**Peptidylprolyl isomerase domain and WD repeat-containing 1 (ppwd1) in Danio rerio**

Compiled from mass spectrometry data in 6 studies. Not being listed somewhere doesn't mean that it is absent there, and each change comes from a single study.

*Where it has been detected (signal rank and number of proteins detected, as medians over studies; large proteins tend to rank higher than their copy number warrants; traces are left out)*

* sperm; #2000 of 4700 (1 study)
* PAC2 cells; #2500 of 6400 (1 study)
* larva; #3400 of 6000 (1 study)
* liver; #3500 of 5200 (1 study)
* atrium; #3600 of 5300 (1 study)
* larval trunk; #3900 of 5700 (1 study)